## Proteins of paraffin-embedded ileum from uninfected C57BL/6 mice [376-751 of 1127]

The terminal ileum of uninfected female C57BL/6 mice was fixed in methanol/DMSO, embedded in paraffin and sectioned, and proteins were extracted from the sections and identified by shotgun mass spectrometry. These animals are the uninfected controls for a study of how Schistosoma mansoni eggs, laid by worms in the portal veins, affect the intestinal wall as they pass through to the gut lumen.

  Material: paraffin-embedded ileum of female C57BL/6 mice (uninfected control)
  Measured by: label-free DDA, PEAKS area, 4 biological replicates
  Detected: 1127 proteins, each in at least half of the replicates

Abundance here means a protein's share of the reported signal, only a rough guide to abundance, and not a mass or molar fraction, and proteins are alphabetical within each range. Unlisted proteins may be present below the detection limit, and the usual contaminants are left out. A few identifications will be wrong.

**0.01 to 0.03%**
  Acadm
  Acly
  Aco1
  Actn1
  Actr2
  Actr3
  Acy1
  Ahsa1
  Ahsg
  Ak2
  Akr1b1
  Akr7a2
  Aldh1a1
  Ang4
  Anp32a
  Anxa1
  Anxa11
  Anxa7
  Aoc3
  Arcn1
  Arf4
  Arpc1b
  Arpc2
  Atic
  Atp5if1
  Atp5mk
  Atp5pf
  Banf1
  Bcap31
  Bdh1
  Bgn
  Bpnt1
  Bsg
  Ca3
  Calu
  Cap1
  Capzb
  Cat
  Cct5
  Cct7
  Cdc42
  Chchd3
  Cldn3
  Cnn3
  Col4a1
  Col4a2
  Copa
  Copb1
  Copb2
  Cox7c
  Ctnna1
  Ctnnb1
  Cttn
  Cyb5a
  Cyb5r3
  Cyc1
  Dars1
  Ddx5
  Dhx9
  Dlat
  Dld
  Dnpep
  Dpp4
  Eef1d
  Efhd2
  Ehd2
  Eif2s1
  Eif3a
  Eif3c
  Eif4h
  Erap1
  Erp29
  Esd
  Etfb
  Fasn
  Fbp2
  Fermt2
  Fkbp4
  Flnb
  Flnc
  G3bp1
  Gars1
  Gda
  Gfpt1
  Glo1
  Gpx2
  Gsr
  H1-3
  H2-Ab1
  H2ax
  Hdlbp
  Hint1
  Hnrnpa0
  Hnrnpl
  Hnrnpul2
  Hsd17b4
  Hspa4
  Hyou1
  Idh3b
  Ighg2c
  Ighv1-31
  Iqgap1
  Kpnb1
  Lasp1
  Lbr
  Lcp1
  Ldhb
  Lgals1
  Lta4h
  Lypla1
  Manf
  Maob
  Mast4
  Mep1b
  Mif
  Misp
  Msn
  Mtch2
  Mthfd1
  Muc13
  Myh10
  Myl6b
  Naca
  Nars1
  Ndufa10
  Ndufa13
  Ndufa9
  Ndufs1
  Ndufs3
  Otc
  Oxct1
  Pabpc1
  Park7
  Pcbp1
  Pcbp2
  Pdha1
  Pdlim3
  Pdlim7
  Pebp1
  Pfkp
  Pgls
  Pgrmc1
  Pitpna
  Plcb3
  Pmm2
  Ppa1
  Ppfia3
  Ppp2ca
  Ppp2r1a
  Prdx3
  Prkcsh
  Psma1
  Psma2
  Psma3
  Psma4
  Psma5
  Psmb10
  Psmc5
  Pygb
  Rab10
  Rab11b
  Rab14
  Rab2a
  Rab5c
  Rap1b
  Rars1
  Rpl24
  Rpl29
  Rpl36a
  Rpl9
  Rps10
  Rps12
  Rps17
  Rps21
  Rps27
  S100a11
  Sar1b
  Scin
  Scp2
  Sdhb
  Selenbp2
  Serpinc1
  Serpinh1
  Sh3bgrl
  Slmap
  Smtn
  Snrpd2
  Snrpd3
  Sod1
  Sord
  Ssr1
  Ssr4
  Stmn1
  Stt3a
  Suclg1
  Suclg2
  Sult1b1
  Sult1d1
  Suox
  Syncrip
  Tardbp
  Tcp1
  Tkfc
  Tm9sf2
  Tmed10
  Tmpo
  Tnc
  Tpd52
  Ttr
  Tuba4a
  Ube2v1
  Ugp2
  Uqcr10
  Uqcrb
  Vars1
  Vdac2
  Wars1
  Xdh
  Ybx1

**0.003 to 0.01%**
  Acaa1a
  Acot7
  Aldh18a1
  Ap2m1
  Arf1
  Arf5
  Arhgap1
  Arhgdib
  Atp2b4
  C1qbp
  C3
  Ca2
  Cand1
  Capg
  Capn1
  Capza1
  Casp1
  Casp7
  Cbx3
  Cd9
  Ces1c
  Ckm
  Clta
  Col4a6
  Col6a4
  Cpne3
  Ctnnd1
  Ctsz
  Cyp3a13
  Dad1
  Dhx15
  Dnm2
  Dsg2
  Eci1
  Ehd4
  Eif3g
  Eif3l
  Eif4g1
  Elavl1
  Eln
  Epb41l3
  Erp44
  Esyt1
  Fbl
  Fdps
  Fhl1
  Fis1
  Fkbp2
  Fus
  G6pdx
  Gm20441
  Gnb2
  Got1
  Gpd1
  Gpd2
  Gpx1
  Grpel1
  H2-Aa
  H3c14
  Hdgf
  Hm13
  Hsd17b10
  Hsd17b11
  Hspa1a
  Hsph1
  Idh3g
  Immt
  Ipo5
  Jup
  Khsrp
  Lamc1
  Letm1
  Lgals3
  Lgmn
  Lima1
  Lmod1
  Luc7l2
  Mapk1
  Mgst1
  Mlec
  Mtarc2
  Mtrex
  Myadm
  Mybbp1a
  Mydgf
  Myo1d
  Ndufc2
  Ndufs4
  Ndufs5
  Ndufs7
  Ndufv1
  Ndufv2
  Nid1
  Nono
  Npepps
  Nsfl1c
  Nucb1
  Ogn
  Ola1
  Parva
  Pdcd6ip
  Picalm
  Pigr
  Pklr
  Ppp1r12b
  Prkar2a
  Psma6
  Psma7
  Psmb1
  Psmb6
  Psmb8
  Psmc1
  Psmd3
  Ptges3
  Q91V76 Ester hydrolase C11orf54 homolog
  Qars1
  Rab1b
  Ranbp1
  Rbbp4
  Rbm3
  Rbmxl1
  Reg3g
  Rnh1
  Rpl38
  Rps24
  Rras
  Rsu1
  Rtn4
  Sec23a
  Sec31a
  Sec61b
  Septin7
  Serpina1d
  Serpina3k
  Skp1
  Slc3a2
  Sod2
  Sorbs1
  Sqor
  Sri
  Srsf3
  Srsf7
  Stip1
  Stoml2
  Sucla2
  Synpo2
  Tspan8
  Txndc17
  Txnrd1
  Ube2k
  Ugt1a7
  Ugt2b34
  Usp5
  Vapa
  Vasp
  Vat1
  Vdac3